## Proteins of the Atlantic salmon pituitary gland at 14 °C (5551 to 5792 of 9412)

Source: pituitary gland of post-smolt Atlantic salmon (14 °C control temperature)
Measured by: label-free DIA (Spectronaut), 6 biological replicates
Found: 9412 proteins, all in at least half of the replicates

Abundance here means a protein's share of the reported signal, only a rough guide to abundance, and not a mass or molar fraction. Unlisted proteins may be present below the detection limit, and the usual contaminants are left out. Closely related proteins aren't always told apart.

palmitoyl-protein hydrolase (LOC106588484) [12 ppm]
Inactive tyrosine-protein kinase 7-like (LOC106576880) [12 ppm]
14-3-3 protein gamma-1-like (LOC106603950) [12 ppm]
Exocyst complex component 1 isoform X1 (exoc1) [12 ppm]
Mitochondrial import receptor subunit TOM40 homolog (LOC106577478) [12 ppm]
Conserved oligomeric Golgi complex subunit 7 (LOC106578298) [12 ppm]
Stress-activated protein kinase JNK (LOC106560362) [12 ppm]
ATP-citrate synthase (LOC106607281) [12 ppm]
Striatin-3-like (LOC106601852) [12 ppm]
calcium/calmodulin-dependent protein kinase (LOC100380658) [12 ppm]
Protocadherin-1-like isoform X1 (LOC106604502) [12 ppm]
Cytoplasmic protein (LOC106590688) [12 ppm]
DNA mismatch repair protein (msh6) [12 ppm]
Ras-related protein Rab-5C (RAB5C) [12 ppm]
Casein kinase II subunit alpha-like (LOC106583626) [12 ppm]
52 kDa repressor of the inhibitor of the protein kinase-like (LOC106603542) [12 ppm]
THO complex subunit 5 homolog (LOC106585010) [12 ppm]
Arginase (LOC100500786) [12 ppm]
Pescadillo homolog (pes1) [12 ppm]
NipSnap homolog 3A (NPS3A) [12 ppm]
hydroxymethylbilane synthase (LOC106612480) [12 ppm]
Protein MEMO1 (LOC106578779) [12 ppm]
NDRG3 (NDRG3) [12 ppm]
Syntaxin-7-like (LOC106571351) [12 ppm]
Adenylosuccinate lyase (LOC106600892) [12 ppm]
Coenzyme Q-binding protein COQ10 homolog A, mitochondrial-like isoform X1 (LOC106567177) [12 ppm]
ATP-dependent RNA helicase (LOC106581870) [12 ppm]
protein-tyrosine-phosphatase (LOC106593735) [12 ppm]
Coiled-coil and C2 domain-containing protein 1A-like (LOC106592420) [12 ppm]
3'(2'),5'-bisphosphate nucleotidase 1-like (LOC106608184) [12 ppm]
Transporter (LOC106566388) [12 ppm]
Ankycorbin isoform X1 (rai14) [12 ppm]
Member RAS oncogene family (rab5a1) [12 ppm]
Tyrosine-protein phosphatase non-receptor type 9-like (LOC106602658) [12 ppm]
WD repeat-containing protein 44 (LOC106603103) [12 ppm]
BCL2-associated athanogene 6 (LOC106605214) [12 ppm]
AP-5 complex subunit zeta-1 (K0415) [12 ppm]
ATP-binding cassette sub-family F member 2-like (LOC106568669) [12 ppm]
Target of EGR1 protein 1 (TOE1) [12 ppm]
Gamma-crystallin M2-like (LOC106579031) [12 ppm]
Neuropilin-1a-like (LOC106568842) [12 ppm]
Protein mono-ADP-ribosyltransferase PARP12b (parp12b) [12 ppm]
Lupus La protein homolog B-like (LOC106586213) [12 ppm]
Chitobiosyldiphosphodolichol beta-mannosyltransferase isoform X1 (alg1) [12 ppm]
Protein 4.1-like (LOC106573466) [12 ppm]
Conserved oligomeric Golgi complex subunit 4 (cog4) [12 ppm]
Splicing factor 3B subunit 4-like (LOC106570187) [12 ppm]
Eukaryotic translation initiation factor 4 gamma 3-like isoform X1 (LOC106565887) [12 ppm]
Androgen-induced proliferation inhibitor (APRIN) [12 ppm]
GTP-binding protein Di-Ras2 (DIRA2) [12 ppm]
Delphilin-like (LOC106589205) [12 ppm]
C-Jun-amino-terminal kinase-interacting protein 3-like isoform X1 (LOC106583929) [12 ppm]
Pre-mRNA 3' end processing protein WDR33 isoform X1 (wdr33) [12 ppm]
Hephaestin-like protein 1 (LOC106563910) [12 ppm]
Syntaxin-binding protein 2-like (LOC106600924) [12 ppm]
Dihydropyrimidinase-related protein 1-like (LOC106594358) [12 ppm]
WD repeat-containing protein 46 (wdr46) [12 ppm]
Sorbin and SH3 domain-containing protein 2-like (LOC106609914) [12 ppm]
Adrenodoxin-like (LOC106582038) [12 ppm]
Dihydropyrimidinase-related protein 1-like (LOC106610570) [12 ppm]
ATP synthase F1 subunit delta (ATPD) [12 ppm]
KN motif and ankyrin repeat domain-containing protein 4-like (LOC106584025) [12 ppm]
Protein MIX23 (mix23) [12 ppm]
Protocadherin gamma-A11-like (LOC106611852) [12 ppm]
Alpha-1,3-glucosyltransferase (alg6) [12 ppm]
Engulfment and cell motility protein 3-like isoform X1 (LOC106561448) [12 ppm]
RNA helicase (LOC106589300) [12 ppm]
Growth arrest-specific protein 7-like isoform X1 (LOC106589492) [12 ppm]
Retinal Mueller cells isomerohydrolase-like (LOC106613887) [12 ppm]
Cytoplasmic dynein 1 intermediate chain 1-like isoform X1 (LOC106592451) [11 ppm]
Leucine-rich repeat-containing protein 1-like (LOC106589808) [11 ppm]
Cardiomyopathy-associated protein 5-like isoform X1 (LOC106577504) [11 ppm]
Cyclin-dependent kinase-like 5 isoform X1 (LOC106600438) [11 ppm]
Nucleolar and coiled-body phosphoprotein 1-like isoform X1 (LOC106578809) [11 ppm]
Neurobeachin-like (LOC106574788) [11 ppm]
Neurofilament light polypeptide-like (LOC106566461) [11 ppm]
Abscission/NoCut checkpoint regulator-like isoform X1 (LOC106582020) [11 ppm]
tRNA-splicing endonuclease subunit Sen54-like isoform X1 (LOC106606960) [11 ppm]
Histone deacetylase (LOC106586120) [11 ppm]
Proteasome subunit alpha type (psma7) [11 ppm]
Tenascin-like isoform X1 (LOC106580533) [11 ppm]
alanine transaminase (LOC106587295) [11 ppm]
non-specific serine/threonine protein kinase (LOC106586757) [11 ppm]
Membrane-associated guanylate kinase, WW and PDZ domain-containing protein 1-like isoform X1 (LOC106571865) [11 ppm]
Septin (LOC106573652) [11 ppm]
Pyridoxal-dependent decarboxylase domain-containing protein 1-like isoform X2 (LOC106596339) [11 ppm]
non-specific serine/threonine protein kinase (LOC106602915) [11 ppm]
Moesin isoform X1 (LOC106567791) [11 ppm]
N-alpha-acetyltransferase 25, NatB auxiliary subunit-like isoform X1 (LOC106562660) [11 ppm]
Motile sperm domain-containing protein 2 (MSPD2) [11 ppm]
Coronin (LOC106568201) [11 ppm]
Desmoglein-2-like isoform X1 (LOC106560387) [11 ppm]
MICOS complex subunit (LOC106590488) [11 ppm]
Double C2-like domain-containing protein (LOC106603746) [11 ppm]
Kidney mitochondrial carrier protein 1-like isoform X1 (LOC106567890) [11 ppm]
Aspartate aminotransferase (LOC106589763) [11 ppm]
Ubiquitin-like-conjugating enzyme ATG3 (LOC106575786) [11 ppm]
Myosin-10-like (LOC106575109) [11 ppm]
GA-binding protein subunit beta-1-like isoform X1 (LOC106581037) [11 ppm]
Quinone oxidoreductase-like protein 1 isoform X1 (LOC100196748) [11 ppm]
Mixed lineage kinase domain-like protein (LOC106561002) [11 ppm]
Neuroblastoma-amplified sequence-like (LOC106593396) [11 ppm]
Speckle targeted PIP5K1A-regulated poly(A) polymerase (tut1) [11 ppm]
Sickle tail protein homolog isoform X1 (LOC106590114) [11 ppm]
Dystonin-like isoform X1 (LOC106612695) [11 ppm]
Dynactin subunit 2 isoform X1 (LOC106582665) [11 ppm]
Signal recognition particle receptor subunit alpha (LOC100380712) [11 ppm]
Serine/threonine-protein phosphatase PGAM5, mitochondrial-like isoform X1 (LOC106585088) [11 ppm]
Mediator of RNA polymerase II transcription subunit 23 (med23) [11 ppm]
Coagulation factor IX (f9) [11 ppm]
1-phosphatidylinositol 4-kinase (pi4ka) [11 ppm]
Polypeptide N-acetylgalactosaminyltransferase (GALT2) [11 ppm]
Endoplasmic reticulum metallopeptidase 1-like (LOC106568440) [11 ppm]
Sorting nexin-4-like isoform X1 (LOC106595300) [11 ppm]
Tensin-3-like (LOC106560396) [11 ppm]
phosphoglucomutase (alpha-D-glucose-1,6-bisphosphate-dependent) (pgm2l1) [11 ppm]
Ribonuclease kappa (LOC106567898) [11 ppm]
Glycolipid transfer protein-like (LOC106568188) [11 ppm]
Histone deacetylase complex subunit SAP130-like isoform X1 (LOC106568889) [11 ppm]
BolA-like protein 1 (BOLA1) [11 ppm]
Phosphofurin acidic cluster sorting protein 1-like isoform X1 (LOC106602979) [11 ppm]
Zinc finger protein ZPR1-like (LOC106567639) [11 ppm]
Prostaglandin E synthase 2 (LOC106585457) [11 ppm]
Transcobalamin-2 (TCO2) [11 ppm]
Clustered mitochondria protein homolog (LOC106581046) [11 ppm]
Cilia- and flagella-associated protein 36 (CC104) [11 ppm]
poly(A)-specific ribonuclease (LOC106611868) [11 ppm]
Prothymosin alpha (PTMA) [11 ppm]
glycerol kinase (GLPK3) [11 ppm]
Trimethyllysine dioxygenase, mitochondrial (LOC106563395) [11 ppm]
Tyrosine 3-monooxygenase (th) [11 ppm]
carnitine O-palmitoyltransferase (LOC106560707) [11 ppm]
YTH domain-containing family protein (ythdc1) [11 ppm]
Activating transcription factor 7-interacting protein 1-like isoform X1 (LOC106564542) [11 ppm]
Guanine nucleotide-binding protein G(I) subunit alpha-2 isoform X1 (gnai2) [11 ppm]
AT-rich interactive domain-containing protein 4A (arid4a) [11 ppm]
RING finger protein 214-like isoform X1 (LOC106603359) [11 ppm]
5'-nucleotidase (LOC106607699) [11 ppm]
Ectonucleoside triphosphate diphosphohydrolase 1 (entpd1) [11 ppm]
Centrosomal protein of 170 kDa isoform X1 (cep170) [11 ppm]
Transmembrane protein 163 (LOC106586306) [11 ppm]
Claudin (cldx) [11 ppm]
Multimerin-2 (mmrn2) [11 ppm]
28S ribosomal protein S25, mitochondrial (mrps25) [11 ppm]
Interferon-induced guanylate-binding protein 1-like (LOC106582502) [11 ppm]
Transcriptional repressor p66-alpha-like isoform X1 (LOC106573594) [11 ppm]
Transcription initiation factor IIB (LOC106568989) [11 ppm]
Coiled-coil domain-containing protein 93 (CCD93) [11 ppm]
MOB kinase activator 2-like isoform X1 (LOC106561048) [11 ppm]
39S ribosomal protein L53, mitochondrial (mrpl53) [11 ppm]
Septin (sept7) [11 ppm]
Malonyl-CoA decarboxylase, mitochondrial-like (LOC106573701) [11 ppm]
Target of rapamycin complex subunit lst8 (mlst8) [11 ppm]
Peptidyl-prolyl cis-trans isomerase CWC27 homolog isoform X1 (cwc27) [11 ppm]
Mitotic spindle-associated MMXD complex subunit MIP18-like (LOC106562058) [11 ppm]
WD repeat-containing protein 41 isoform X1 (wdr41) [11 ppm]
Dolichyldiphosphatase (dolpp1) [11 ppm]
Zinc finger Y-chromosomal protein 1-like (LOC106563591) [11 ppm]
Transcription factor p65-like (LOC106577543) [11 ppm]
Solute carrier family 25 member 51-like (LOC106611695) [11 ppm]
Epsin-1-like isoform X1 (LOC106588453) [11 ppm]
Regucalcin (LOC106574967) [11 ppm]
Cap-specific mRNA (nucleoside-2'-O-)-methyltransferase 1 (cmtr1) [11 ppm]
GPI transamidase component PIG-S-like (LOC106592729) [11 ppm]
Ras-related protein Rab-39B-like (LOC106578049) [11 ppm]
Histidine triad nucleotide-binding protein 2, mitochondrial (LOC106585387) [11 ppm]
Protein jagunal homolog 1-B (LOC106574769) [11 ppm]
Kinesin-associated protein 3-like isoform X1 (LOC106591988) [11 ppm]
Monoacylglycerol lipase ABHD12-like isoform X1 (LOC106576716) [11 ppm]
Rho guanine nucleotide exchange factor 6-like isoform X1 (LOC106604746) [11 ppm]
Zinc finger protein 638-like (LOC106560508) [11 ppm]
Probable cytosolic iron-sulfur protein assembly protein ciao1-A (ciao1a) [11 ppm]
Dedicator of cytokinesis protein 3-like isoform X1 (LOC106583746) [11 ppm]
Manganese-transporting ATPase 13A1-like (LOC106600914) [11 ppm]
Prothymosin alpha-A-like isoform X1 (LOC106583964) [11 ppm]
Zinc finger protein 90-like (LOC106582692) [11 ppm]
Sodium/potassium-transporting ATPase subunit beta (atp1b3) [11 ppm]
CTP synthase (LOC106584221) [11 ppm]
39S ribosomal protein L9, mitochondrial (mrpl9) [11 ppm]
DnaJ homolog subfamily C member 3 isoform X1 (dnajc3) [11 ppm]
Phosphatidylinositol 4-kinase type 2 (P4K2A) [11 ppm]
WD repeat-containing protein 13-like (LOC106567242) [11 ppm]
dynein heavy chain 2, axonemal (dnah2) [11 ppm]
Myomegalin-like isoform X1 (LOC106584009) [11 ppm]
AT-rich interactive domain-containing protein 1A-like (LOC106604989) [11 ppm]
TBC1 domain family member 22B-like isoform X1 (LOC106575993) [11 ppm]
Serine/threonine-protein phosphatase CPPED1 (LOC106609556) [11 ppm]
Fragile X mental retardation syndrome-related protein 1-like isoform X1 (LOC106608729) [11 ppm]
Guanine nucleotide-binding protein subunit alpha-13-like (LOC106594878) [11 ppm]
Protein phosphatase 1E-like (LOC106567667) [11 ppm]
Autophagy-related protein 101 (LOC106567955) [11 ppm]
Arfaptin-2-like isoform X1 (LOC106581000) [11 ppm]
Protein kinase C and casein kinase substrate in neurons protein 1 isoform X1 (pacsin1) [11 ppm]
Lysyl oxidase homolog (LOC106562143) [11 ppm]
inorganic diphosphatase (IPYR2) [11 ppm]
YTH domain-containing family protein (LOC106566592) [11 ppm]
Acyl-CoA:lysophosphatidylglycerol acyltransferase 1 (lpgat1) [11 ppm]
tRNA-splicing endonuclease subunit Sen2 (tsen2) [11 ppm]
Ubiquitin-related modifier 1 (urm1) [11 ppm]
Homogentisate 1,2-dioxygenase (hgd) [11 ppm]
AFG3-like protein 2 (afg3l2) [11 ppm]
N-lysine methyltransferase setd6 (setd6) [11 ppm]
Actin-binding LIM protein 2 isoform X1 (ablim2) [11 ppm]
Regulator of G-protein signaling 12-like (LOC106577570) [11 ppm]
Protein-glutamine gamma-glutamyltransferase K-like (LOC106600218) [11 ppm]
Tripartite motif-containing protein 16-like (LOC106593683) [11 ppm]
Protein furry homolog-like isoform X1 (LOC106560257) [11 ppm]
Collagen alpha-2(V) chain-like (LOC106586824) [11 ppm]
Kinesin-like protein KIF13B isoform X1 (LOC106610714) [11 ppm]
Serine/threonine-protein kinase RIO3 (RIOK3) [11 ppm]
E3 ubiquitin-protein ligase RNF114 (ZN313) [11 ppm]
G-protein-signaling modulator 1-like isoform X1 (LOC106565740) [11 ppm]
Disintegrin and metalloproteinase domain-containing protein 11 isoform X1 (adam11) [11 ppm]
Phosphofurin acidic cluster sorting protein 1-like (LOC106563701) [11 ppm]
Protein FAM177A1-like (LOC106611178) [11 ppm]
Eukaryotic translation initiation factor 4 gamma 1 (LOC100380746) [11 ppm]
Collagen alpha-2(IV) chain-like (LOC106582131) [11 ppm]
Arrestin domain-containing protein 1-like isoform X1 (LOC106565553) [11 ppm]
Cathepsin B (CATB) [11 ppm]
Protein PRRC2B-like isoform X1 (LOC106565653) [11 ppm]
Deoxyribonuclease TATDN1 isoform X1 (tatdn1) [11 ppm]
Methyltransferase-like protein 9 (METL9) [11 ppm]
U8 snoRNA-decapping enzyme-like isoform X1 (LOC106581882) [11 ppm]
DNA repair protein XRCC4 isoform X1 (xrcc4) [11 ppm]
Carnitine O-acetyltransferase-like (LOC106570862) [11 ppm]
Acyl carrier protein (ACPM) [11 ppm]
La-related protein 4-like isoform X1 (LOC106572789) [11 ppm]
Stromal membrane-associated protein 1-like isoform X1 (LOC106576989) [11 ppm]
Cytokine receptor-like factor 3 (CRLF3) [11 ppm]
selenide, water dikinase (LOC106572991) [11 ppm]
proline--tRNA ligase (LOC106584039) [11 ppm]
Myosin-10-like (LOC106574046) [11 ppm]
LanC-like protein 2 (LANC2) [11 ppm]
Protein HGH1 homolog (LOC106570428) [11 ppm]
Telomerase Cajal body protein 1-like (LOC106608819) [11 ppm]
Beclin-1 (becn1) [11 ppm]
Uncharacterized protein DDB_G0290685-like (LOC106594696) [11 ppm]
Sushi repeat-containing protein SRPX2 isoform X1 (srpx2) [11 ppm]
Cell adhesion molecule 2-like isoform X1 (LOC106581539) [11 ppm]
Katanin p80 WD40 repeat-containing subunit B1 (LOC106561915) [11 ppm]
Zinc finger protein 280D isoform X1 (znf280d) [11 ppm]
Synaptic vesicle 2-related protein isoform X1 (svop) [11 ppm]